== Gallus gallus LOC427439, Nipped-B protein [F1NJ66] ==

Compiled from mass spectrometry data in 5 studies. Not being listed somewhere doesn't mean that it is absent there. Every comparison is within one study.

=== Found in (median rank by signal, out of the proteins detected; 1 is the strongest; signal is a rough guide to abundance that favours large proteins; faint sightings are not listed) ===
bursa of Fabricius (Gallus gallus with Reticuloendotheliosis virus)	rank 660 of 5600 (1 study)
midbrain	rank 2200 of 5800 (1 study)
DT40 cells	rank 2300 of 5100 (2 studies, 2000 to 2500)
chondrogenic micromass culture	rank 2500 of 5900 (1 study)

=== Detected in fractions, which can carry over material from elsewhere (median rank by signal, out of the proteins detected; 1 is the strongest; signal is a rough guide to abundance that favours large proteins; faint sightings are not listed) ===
DT40 cells, chromatin	rank 1200 of 4200 (1 study)

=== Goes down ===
chondrogenic micromass cultures from chicken embryonic limb bud chondroprogenitor cells | day 15 vs day 1 of chondrogenic culture | 2.8× (n=3)